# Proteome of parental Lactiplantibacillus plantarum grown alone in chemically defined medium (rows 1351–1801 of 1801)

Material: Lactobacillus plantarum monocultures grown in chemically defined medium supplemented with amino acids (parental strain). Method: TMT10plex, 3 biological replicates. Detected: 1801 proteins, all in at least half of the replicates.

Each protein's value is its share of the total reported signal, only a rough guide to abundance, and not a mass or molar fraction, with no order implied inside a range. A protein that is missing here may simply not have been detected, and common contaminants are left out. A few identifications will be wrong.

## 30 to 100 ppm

| gene | protein |
| --- | --- |
| ACPA1 | Acyl carrier protein |
| APBE2 | FAD:protein FMN transferase |
| araA | L-arabinose isomerase |
| ASNB2 | Asparagine synthase (Glutamine-hydrolysing) |
| CCPB | Catabolite control protein B / transcription regulator, LacI family |
| COPA | Copper transporting ATPase |
| DEF2 | Peptide deformylase |
| DGK1 | Deoxyadenosine kinase / deoxyguanosine kinase |
| dtd | D-aminoacyl-tRNA deacylase |
| DUS1 | tRNA-dihydrouridine synthase |
| DUS2 | tRNA-dihydrouridine synthase |
| ECFT | Energy-coupling factor transporter transmembrane protein EcfT |
| ERIC | Chloride channel protein |
| FABG2 | 3-ketoacyl-(Acyl-carrier-protein) reductase |
| fabH1 | Beta-ketoacyl-[acyl-carrier-protein] synthase III 1 |
| FIC | Cell filamentation protein Fic |
| fni | Isopentenyl-diphosphate delta-isomerase |
| FOLC2 | Folylpolyglutamate synthase / dihydrofolate synthase |
| GABT | 4-aminobutyrate aminotransferase |
| GLNM | Glutamine ABC transporter, permease protein |
| GLNQ3 | Glutamine ABC transporter, ATP-binding protein |
| GLNQ4 | Glutamine/histidine ABC transporter,ATP-binding protein |
| GMK2 | Guanylate kinase |
| GNTR | Transcription regulator, GntR family |
| GSHA | Glutamate--cysteine ligase |
| khpA | RNA-binding protein KhpA |
| larR | Lactate racemization regulatory protein |
| LP_0004 | S4 RNA-binding domain-containing protein |
| LP_0162 | Transcription regulator, TetR family |
| LP_0163 | Acyl-CoA dehydrogenase domain protein |
| LP_0274 | Transcription regulator, TetR family |
| LP_0347 | Transcription regulator, PadR family |
| LP_0456 | DNase, TatD family |
| LP_0618 | Cell surface hydrolase, membrane-bound, DUF915 family |
| LP_0642 | Prophage P1 protein 19 |
| lp_0665 | Prophage P1 protein 42, major capsid protein |
| LP_0688 | DNA entry nuclease |
| LP_0701 | DUF2508 family protein |
| LP_0793 | Aminoglycoside phosphotransferase domain-containing protein |
| LP_0817 | Hypothetical membrane protein, DUF1361 family |
| LP_0856 | Acyltransferase |
| LP_0869 | Extracellular protein, Ser/Thr-rich |
| LP_0924 | Extracellular protein, MORN repeat family |
| LP_1002 | Lipase/esterase |
| LP_1135 | 1,4-dihydroxy-2-naphthoate octaprenyltransferase |
| LP_1159 | Extracellular protein, membrane-bound |
| LP_1290 | Purine/pyrimidine permease |
| LP_1293 | Metallo-phosphoesterase |
| LP_1357 | Extracellular protein, membrane-anchored |
| lp_1415 | UPF0342 protein lp_1415 |
| LP_1426 | Uncharacterized protein |
| LP_1483 | Transcription regulator, Xre family |
| LP_1519 | ATPase, AAA family |
| LP_1521 | Zinc-type alcohol dehydrogenase-like protein |
| LP_1535 | DNA-binding protein |
| LP_1565 | Transcription regulator, LytTr family |
| LP_1591 | Transcription regulator, TetR family |
| LP_1685 | Transcription regulator, LysR family |
| LP_1693A | Transcription regulator, C-terminal |
| LP_1814 | L-lactate permease |
| LP_1876 | Hydrolase, HAD superfamily, Cof family |
| LP_1914 | Transcription regulator, MarR family |
| LP_1930 | Oxidoreductase, atypical SDR family, subgroup 6 |
| LP_2076 | Nitrate/sulfonate/bicarbonate ABC transporter,ATP-binding protein |
| LP_2112 | Uncharacterized protein |
| LP_2121 | TPR repeat-containing protein |
| LP_2229 | Metal-dependent hydrolase, beta-lactamase superfamily III |
| LP_2238 | Metallophosphatase |
| LP_2335 | Transcription regulator, ArsR family |
| LP_2347 | DUF2785 domain-containing protein |
| LP_2351 | D-Methionine-like ABC transporter,permease protein |
| LP_2499 | ABC transporter, ATP-binding and permease protein |
| LP_2515 | Phosphohydrolase, MutT/nudix family |
| LP_2565 | Mg2+/Co2+ transport protein |
| LP_2615 | Transcription regulator, GntR family |
| LP_2654 | Transcription regulator, Xre family |
| LP_2683 | Aminotransferase with N-terminal regulator domain |
| LP_2733 | NADPH-dependent FMN reductase family protein |
| LP_2757 | Maltogenic alpha-amylase |
| LP_2760 | Pentapeptide repeat-containing protein |
| LP_2762 | Phosphohydrolase, MutT/nudix family |
| LP_2800 | Transcription regulator. MarR family |
| LP_2809 | Extracellular protein |
| LP_2849 | ABC transporter, ATP-binding protein |
| LP_2851 | Short-chain dehydrogenase/oxidoreductase |
| LP_2965 | Bifunctional protein: transcription regulator sugar kinase, ROK family |
| LP_3090 | Transcription regulator, TetR family |
| LP_3097 | Transcription regulator, TetR family |
| LP_3178 | Extracellular protein |
| LP_3205 | Cell surface hydrolase, DUF915 family,membrane-bound |
| LP_3217 | Hypothetical membrane protein |
| LP_3218 | Extracellular protein, membrane-anchored |
| LP_3251 | 3',5'-cyclic-nucleotide phosphodiesterase |
| LP_3287 | Transcription regulator, ArsR family |
| LP_3302 | Metal ion ABC transporter, substrate binding protein |
| lp_3408 | Macro domain-containing protein lp_3408 |
| LP_3451 | Cell surface protein, CscA/DUF916 family |
| LP_3461 | ATPase, MoxR family |
| LP_3491 | Fumarate reductase, flavoprotein subunit |
| LP_3573 | Pyrimidine dimer DNA glycosylase |
| LP_3631 | Alpha-mannosidase (Promiscuous) |
| LP_3672 | Transcription regulator, Xre family |
| LP_3679 | Cell surface protein, CscB family |
| MALT | Carbohydrate (Maltose)/proton symporttransporter, GPH family |
| murQ1 | N-acetylmuramic acid 6-phosphate etherase 1 |
| MVAD | Diphosphomevalonate decarboxylase |
| NRDG | Anaerobic ribonucleoside-triphosphate reductase-activating protein |
| OAHS | O-acetylhomoserine sulfhydrylase |
| PGM8 | Phosphoglycerate mutase family protein |
| PSTC | Phosphate transport system permease protein PstA |
| PSTF | Phosphate ABC transporter, substrate binding protein |
| PTS10A | PTS system, mannose-specific EIIAcomponent |
| PTS6C | Permease IIC component |
| rbsD | D-ribose pyranase |
| recF | DNA replication and repair protein RecF |
| recO | DNA repair protein RecO |
| RECQ1 | ATP-dependent DNA helicase RecQ |
| RLUA | Ribosomal large subunit pseudouridylate synthase |
| RLUD2 | Pseudouridine synthase |
| rnmV | Ribonuclease M5 |
| scpB | Segregation and condensation protein B |
| spx | Global transcriptional regulator Spx |
| thiM | Hydroxyethylthiazole kinase |
| truB | tRNA pseudouridine synthase B |
| TYRA | Prephenate dehydrogenase |
| ung | Uracil-DNA glycosylase |
| uppP | Undecaprenyl-diphosphatase |
| YESN | Two-component system response regulator |

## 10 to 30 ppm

| symbol | description |
| --- | --- |
| ACCB2 | Biotin carboxyl carrier protein of acetyl-CoA carboxylase |
| ALDB | Alpha-acetolactate decarboxylase |
| ARCT | Aminotransferase |
| argR1 | Arginine regulator |
| atpC | ATP synthase epsilon chain |
| BCAP | Branched-chain amino acid permease |
| BGLG5 | Transcription antiterminator, BlgB family |
| BLA2 | Beta-lactamase, class A |
| CALB | Aldehyde dehydrogenase |
| cpfC | Coproporphyrin III ferrochelatase |
| CSPC | Cold shock protein CspC |
| CUTC | Copper homeostasis protein CutC |
| CYDA | Cytochrome D ubiquinol oxidase, subunit I |
| cysC | Adenylyl-sulfate kinase |
| DACA2 | Serine-type D-Ala-D-Ala carboxypeptidase |
| DAK2 | Dihydroxyacetone phosphotransferase,ADP-binding subunit |
| DIVIC | Septum formation initiator |
| eno2 | Enolase 2 |
| FEOB | Ferrous iron transport protein B |
| FHUC | Iron chelatin ABC transporter, ATP-binding protein |
| FOLB | 7,8-dihydroneopterin aldolase |
| FUR | Ferric uptake regulator |
| GALM2 | Aldose 1-epimerase |
| GLNH2 | Glutamine/histidine ABC transporter, substrate binding protein |
| greA1 | Transcription elongation factor GreA 1 |
| hisA | 1-(5-phosphoribosyl)-5-[(5-phosphoribosylamino)methylideneamino] imidazole-4-carboxamide isomerase |
| hisC | Histidinol-phosphate aminotransferase |
| htpX | Protease HtpX homolog |
| KTRB | Potassium uptake protein |
| LIVD | Branched-chain amino acid ABC transporter,ATP-binding protein |
| LIVE | Branched-chain amino acid ABC transporter,ATP-binding protein |
| LP_0062 | Nitroreductase family protein |
| LP_0068 | Hypothetical membrane protein, DUF1212 family |
| LP_0073 | Glutamine amidotransferase class-I |
| LP_0074 | Transcription regulator, DeoR family |
| LP_0082 | Medium chain dehydrogenases/reductase (MDR)/zinc-dependent alcohol dehydrogenase-like family protein |
| lp_0089 | UPF0246 protein lp_0089 |
| LP_0117 | Glutamine amidotransferase, class I |
| LP_0119 | NTP pyrophosphohydrolase |
| LP_0138 | Nucleoside 2-deoxyribosyltransferase |
| LP_0161 | ABC transporter, permease protein |
| LP_0178 | Maltodextrin ABC transporter, accessory protein |
| LP_0209 | RNA-binding protein, DUF814 family |
| LP_0281 | Transcription regulator, MerR family |
| LP_0298 | ABC transporter, permease protein |
| LP_0299 | ABC transporter, ATP-binding protein |
| LP_0320 | ASCH domain-containing protein |
| LP_0348 | Multidrug-efflux transporter, major facilitator superfamily (MFS), EmrB family |
| LP_0360 | Transcription regulator, Rrf2 family |
| LP_0381 | Ankyrin repeat family protein |
| LP_0396 | Transcription regulator, AraC family |
| LP_0441 | Bifunctional protein: transcription regulator sugar kinase, ROK family |
| LP_0444 | Uncharacterized protein |
| LP_0452 | Phosphohydrolase, MutT/nudix family |
| LP_0540 | Polysaccharide transporter |
| LP_0556 | Cupin_2 domain-containing protein |
| LP_0557 | Serine/threonine protein phosphatase |
| LP_0634 | Prophage P1 protein 11, phage transcription regulator |
| LP_0645 | Prophage P1 protein 22 |
| LP_0778 | Hypothetical membrane protein |
| LP_0809 | ATP/GTP hydrolase |
| LP_0810 | Acetyltransferase, GNAT family |
| LP_0825 | Transcription regulator, TetR family |
| LP_0827 | Uncharacterized protein |
| LP_0829 | Nitroreductase family protein |
| LP_0919 | Membrane-bound protease, CAAX family |
| LP_0945 | Histidine phosphatase superfamily protein |
| LP_0951 | Transcription regulator, LysR family |
| LP_0970 | Acetyltransferase, GNAT family |
| LP_0991 | Multidrug transport protein, major facilitator superfamily (MFS) |
| LP_1120 | Amino acid transport protein |
| LP_1174 | Ribonuclease BN family protein |
| LP_1317 | Polysaccharide export protein |
| LP_1336 | Bifunctional protein: ABC transporter,ATP-binding protein transcription regulator, LytR family |
| LP_1342 | Short-chain dehydrogenase/oxidoreductase,NAD(P)-dependent |
| LP_1416 | Phosphoesterase |
| LP_1435 | Hypothetical membrane protein |
| LP_1442 | Transcription regulator, Crp/FNR family |
| LP_1457 | Aminoglycoside 3'-phosphotransferase |
| LP_1460 | Phenylalanine--tRNA ligase beta subunit |
| LP_1502 | Uncharacterized protein |
| LP_1507 | Hypothetical membrane protein |
| LP_1531 | Hydrolase, HAD superfamily |
| LP_1546 | 1,4-dihydroxy-2-naphthoate octaprenyltransferase, UbiA family |
| LP_1556 | Metal-dependent phosphohydrolase, HD family |
| LP_1557 | Transcription regulator, MarR family |
| LP_1625 | General stress protein, Gls24 family |
| LP_1643 | Mucus-binding protein, LPXTG-motif cell wall anchor |
| LP_1660 | Alcohol dehydrogenase, zinc-binding |
| LP_1699 | Uncharacterized protein |
| LP_1726 | DUF4767 domain-containing protein |
| LP_1760 | Lipase/esterase |
| LP_1763 | Glycosyltransferase |
| LP_1765 | Acetyltransferase, GNAT family, N-terminal |
| LP_1768 | Muramoyl-tetrapeptide carboxypeptidase, S66 family |
| LP_1799 | Uncharacterized protein |
| LP_1801 | Galactose-1-phosphate uridylyltransferase, HIT family |
| LP_1811 | Amino acid transport protein |
| LP_1813 | Uncharacterized protein |
| LP_1877 | TPR_REGION domain-containing protein |
| LP_1922 | Transcription regulator, MarR family |
| LP_1926 | Transcription regulator, DeoR family |
| LP_1929 | DUF1722 domain-containing protein |
| LP_1934 | Transcription regulator, RpiR family |
| LP_1936 | Oxidoreductase, atypical SDR family, subgroup 6 |
| LP_1948 | Transcription regulator, MarR family |
| lp_1983 | Probable ketoamine kinase lp_1983 |
| LP_2056 | Hydrolase, HAD superfamily |
| lp_2058 | UPF0213 protein lp_2058 |
| lp_2149 | UPF0223 protein lp_2149 |
| LP_2183 | ADP-ribose pyrophosphatase |
| LP_2206 | Mg2+ and Co2+ transport protein |
| LP_2217 | Transport protein |
| LP_2254 | DrsE domain-containing protein |
| LP_2265 | CBS domain-containing protein |
| lp_2275 | UPF0297 protein lp_2275 |
| LP_2330 | Signaling protein containing GAF domain |
| LP_2360 | Ribosomal protein serine-acetylating enzyme |
| LP_2376 | Threonylcarbamoyl-AMP synthase |
| LP_2426 | Prophage P2a protein 31 phage transcription regulator, ArpU family |
| LP_2437 | Prophage P2a protein 20, replication protein DnaD domain |
| LP_2528 | Lactoylglutathione lyase family protein |
| LP_2529 | Uncharacterized protein |
| LP_2579 | Acetyltransferase, GNAT family |
| LP_2622 | Transcription regulator, Cro/CI family |
| LP_2641 | Uncharacterized protein |
| LP_2710 | Xanthine permease |
| LP_2737 | Cell surface hydrolase, DUF915 family,membrane-bound |
| LP_2773 | ABC transporter, permease protein |
| LP_2794 | Flavodoxin |
| LP_2799 | Amino acid transport protein |
| LP_2804 | Transcription regulator, LysR family |
| LP_2810 | Glycosyl hydrolase, family 25 |
| LP_2812 | Extracellular protein, membrane-anchored |
| LP_2817 | Transcription regulator of multidrug-efflux transporter, MerR family |
| LP_2820 | Hypothetical membrane protein, DUF1440 family |
| LP_2839 | DUF4811 domain-containing protein |
| LP_2842 | Transcription regulator, LysR family |
| LP_2845 | Extracellular transglycosylase, with LysM peptidoglycan binding domain |
| LP_2858 | ABC transporter, ATP-binding protein,N-terminal domain |
| LP_2903 | Transcription regulator, ArsR family |
| LP_2907 | Acetyltransferase, GNAT family |
| LP_2923 | Lipase/esterase |
| LP_2942 | Transcription regulator, LysR family |
| LP_2968 | Nitroreductase |
| LP_2987 | Uncharacterized protein |
| LP_2991 | Transcription regulator, Cro/CI family |
| LP_3019 | Extracellular protein, membrane-anchored |
| LP_3050 | Extracellular transglycosylase, membrane-bound |
| LP_3066 | Cell surface protein, CscA/DUF916 family |
| LP_3081 | Transcription regulator, MarR family |
| LP_3091 | Short-chain dehydrogenase/oxidoreductase,atypical SDR family, subgroup 1 |
| LP_3098 | NAD-dependent epimerase/dehydratase family protein |
| LP_3115 | Cell surface protein, CscA/DUF916 family |
| LP_3119 | Transcription regulator, TetR family |
| LP_3123 | NADH pyrophosphatase, Nudix family |
| LP_3141 | DUF3781 domain-containing protein |
| LP_3179 | XRE family transcriptional regulator |
| LP_3185 | Branched-chain amino acid transport protein |
| LP_3197 | DUF951 domain-containing protein |
| LP_3210 | Cystine ABC transporter, permease protein |
| LP_3227 | Uncharacterized protein |
| LP_3244 | NADPH-dependent FMN reductase family protein |
| LP_3323 | Lipase/esterase, SGNH or GDSL hydrolase family |
| LP_3359 | Hypothetical membrane protein, DUF125 family |
| LP_3366 | Bacteriocin immunity protein |
| LP_3367 | Zn-Finger Containing protein |
| LP_3394 | DUF1836 domain-containing protein |
| LP_3397 | Nucleoside 2-deoxyribosyltransferase |
| LP_3404 | Hypothetical membrane protein, DUF1212 family |
| LP_3419 | HTH cro/C1-type domain-containing protein |
| LP_3448 | Acetyltransferase, GNAT family |
| LP_3478 | Transcription regulator, Xre family |
| LP_3495 | Transcription regulator, LysR family |
| LP_3506 | Transcription regulator, GntR family |
| LP_3509 | N-acetylglucosamine kinase |
| LP_3545 | D-arabitol-phosphate dehydrogenase |
| lp_3582 | Putative AgrB-like protein |
| LP_3615 | Inosine-uridine nucleoside N-ribohydrolase |
| LP_3625 | Transcription regulator, LacI family |
| LP_3635 | ABC transporter, ATP-binding protein, mannose related oligosaccharides |
| menG | Demethylmenaquinone methyltransferase |
| MLEP2 | Malate transport protein |
| MRR | Mrr restriction system protein |
| MSA | Mannose-specific adhesin, LPXTG-motif cell wall anchor |
| MTLR | Transcription regulator, BglG family, mannitol operon |
| NARG | Nitrate reductase, alpha chain |
| NARK | Nitrite extrusion protein |
| NHAP2 | Na(+)/H(+) antiporter |
| NHAP3 | Na(+)/H(+) antiporter |
| PBG8 | 6-phospho-beta-glucosidase |
| PLND | Two-component response regulator PlnD,repressor |
| PLNG | Bacteriocin ABC-transporter, ATP-binding and permease protein PlnG |
| prsA2 | Foldase protein PrsA 2 |
| PSTE | Phosphate ABC transporter, substrate binding protein |
| PTP1 | Protein-tyrosine phosphatase |
| PTS26BCA | PTS system, sucrose-specific EIIBCA component |
| PTS30BCA | PTS system, beta-glucosides-specific EIIBCA component |
| PTS38A | PTS system, glucitol/sorbitol-specific EIIA component |
| PURN | Phosphoribosylglycinamide formyltransferase |
| RAM1 | Alpha-L-rhamnosidase |
| RAM2 | Alpha-L-rhamnosidase |
| RAMR | Transcription regulator, AraC family,GlcNAc-like induced |
| recU | Holliday junction resolvase RecU |
| recX | Regulatory protein RecX |
| ROPB | Transcription regulator, TetR family |
| rpoZ | DNA-directed RNA polymerase subunit omega |
| RRMA | rRNA large subunit methyltransferase A |
| RRP4 | Two-component system response regulator, LuxR family |
| SACK1 | Fructokinase |
| SDAC | Serine transporter |
| SIP3 | Signal peptidase I |
| SRLR2 | Sorbitol operon transcription antiterminator,BglG family |
| TAL1 | Transaldolase |
| THGA1 | Galactoside O-acetyltransferase |
| tilS | tRNA(Ile)-lysidine synthase |
| TRAA | Nickase |
| UGPC | Glycerol-3-phosphate ABC transporter,ATP-binding protein |
| XYLP1 | Carbohydrate (Isoprimoverose like)/proton symporter, GPH family |
| XYNC | Acetyl xylosidase (Promiscuous) |
| yabA | Replication initiation control protein YabA |
| ybeY | Endoribonuclease YbeY |
| yidC2 | Membrane protein insertase YidC 2 |
| ZNUC | Zinc/iron ABC transporter, ATP-binding protein |

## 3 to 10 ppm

| gene | protein |
| --- | --- |
| aroD | 3-dehydroquinate dehydratase |
| azoR1 | FMN-dependent NADH:quinone oxidoreductase 1 |
| BGL | Beta-galactosidase |
| BLA1 | Beta-lactamase |
| CPS1G | Glycosyltransferase, family 1 (GT1) |
| CYDB | Cytochrome D ubiquinol oxidase, subunit II |
| FOLQ | Dihydroneopterin triphosphate pyrophosphohydrolase |
| FTSW | Cell division protein FtsW |
| gatC | Aspartyl/glutamyl-tRNA(Asn/Gln) amidotransferase subunit C |
| GCNA | Beta hexosamidase or lacto-N-biosidase or beta N-acetylglucosamidase |
| GLGP | Alpha-1,4 glucan phosphorylase |
| GSHR3 | Glutathione reductase |
| GTCA3 | Teichoic acid glycosylation protein |
| hisZ | ATP phosphoribosyltransferase regulatory subunit |
| LAMR | Two-component system response regulator |
| lpdD | Protein LpdD |
| LP_0165 | Transcription regulator, TetR family |
| LP_0173 | Transcription regulator, LacI family, maltose related |
| LP_0284 | Uncharacterized protein |
| LP_0292 | Uncharacterized protein |
| LP_0335 | Uncharacterized protein |
| LP_0340 | Uncharacterized protein |
| LP_0435 | Transcription regulator, GntR family |
| LP_0477 | Lipoate-protein ligase A |
| LP_0574 | Extracellular protein |
| LP_0752 | Stress-responsive transcription regulator |
| LP_0931 | Fumarylacetoacetate hydrolase family protein |
| LP_0961 | Transposase |
| LP_1267 | Transcription regulator, MarR family |
| LP_1302 | Methionine transport protein |
| LP_1377 | Sulfotransferase family protein |
| LP_1427 | Nucleoside 2-deoxyribosyltransferase |
| LP_1431 | Hypothetical membrane protein |
| LP_1489 | GAF domain-containing protein |
| LP_1723 | Hydrolase, HAD superfamily, Cof family |
| LP_1766 | Acetyltransferase, GNAT family, C-terminal |
| LP_1859 | NADP oxidoreductase coenzyme, F420-dependent |
| LP_1905 | GTP cyclohydrolase 1 type 2 homolog |
| LP_1913 | Rhodanese domain-containing protein |
| LP_2497 | Efflux ABC transporter, ATP-binding and permease protein |
| LP_2586 | Cell surface hydrolase, DUF915 family,membrane-bound |
| LP_2911 | Membrane-bound protease, CAAX family |
| LP_2920 | Proline-containing amino acid or peptide transport protein |
| LP_2948 | Uncharacterized protein |
| LP_3021 | Diguanylate cyclase/phosphodiesterase, GGDEF domain |
| LP_3069 | Medium-chain degydrogenase/reductase, Qor family |
| LP_3075 | Cell surface protein, CscC family |
| LP_3107 | Transcription regulator, TetR family |
| LP_3124 | Transcription regulator, LysR family |
| LP_3215 | Zinc ribbon domain-containing protein |
| LP_3216 | Transcription regulator, PadR family |
| LP_3220 | Sucrose/trehalose-6-phosphate hydrolase,glycosyl hydrolase family 13 |
| LP_3333 | DUF2325 domain-containing protein |
| LP_3438 | Copper-sensing transcriptional repressor CsoR |
| LP_3626 | Maltose-isomaltose oligosaccharide proton symporter, GPH family |
| LP_3686 | ABC transporter, substrate binding protein |
| MDXF | Maltodextrin ABC transporter, permease protein |
| mecA | Adapter protein MecA |
| META | Homoserine O-acetyltransferase |
| MLEP1 | Malate transport protein |
| moaA | GTP 3',8-cyclase |
| MOAB | Molybdenum cofactor biosynthesis protein B |
| mraY | Phospho-N-acetylmuramoyl-pentapeptide-transferase |
| NARH | Nitrate reductase, beta chain |
| NPSA | Non-ribosomal peptide synthetase NpsA |
| PBG1 | 6-phospho-beta-glucosidase |
| PBG6 | 6-phospho-beta-glucosidase |
| PKN2 | Serine/threonine protein kinase |
| plsY | Glycerol-3-phosphate acyltransferase |
| PTS28ABC | PTS system, beta-glucosides-specific EIIABC component |
| PTS5ABC | PTS system, trehalose-specific IIBC component |
| PVA3 | Penicillin V acylase family protein |
| RACD | Aspartate racemase |
| RPIA2 | Ribose 5-phosphate epimerase |
| rpmJ | Large ribosomal subunit protein bL36 |
| TAG1 | DNA-3-methyladenine glycosylase I |
| thrB | Homoserine kinase |
| tmcAL | tRNA(Met) cytidine acetate ligase |
| TTDB | L(+)-tartrate dehydratase, subunit B |
| TTDR | Transcription regulator tartrate operon, AraC family |
| YESM | Histidine kinase |

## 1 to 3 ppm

| gene name | name |
| --- | --- |
| DPS2 | DNA-binding ferritin-like protein, DPS family |
| ESTA | Acetyl esterase (Promiscuous) |
| IOLT2 | Myo-inositol (And similar sugars) transporter,major facilitator superfamily (MFS) |
| LP_0041 | Zn-dependent hydrolase, beta-lactamase superfamily |
| LP_0319 | Transcription regulator, spermidine/putrescine transport operon |
| LP_1341 | Transcription regulator, MerR family |
| LP_1668 | Short-chain dehydrogenase/oxidoreductase |
| LP_2182 | Uncharacterized protein |
| LP_2401 | Prophage P2a protein 56, lysin |
| LP_2677 | Medium chain degydrogenase/reductase, MDR family |
| LP_3319 | Nucleotide-binding protein, histidine triad family |
| NHAP4 | Na(+)/H(+) antiporter |
| PLNB | Two-componet system histidine protein kinase PlnB sensor protein |
| PNUC2 | Ribosyl nicotinamide transporter, PnuC-like |
| PVA2 | Penicillin V acylase family protein |

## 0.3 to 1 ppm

| gene | protein |
| --- | --- |
| LP_1786 | DUF1801 domain-containing protein |
| LP_2575 | Transporter, MMPL family |

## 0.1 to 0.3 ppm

| gene name | protein |
| --- | --- |
| lp_1991 | Putative 3-methyladenine DNA glycosylase |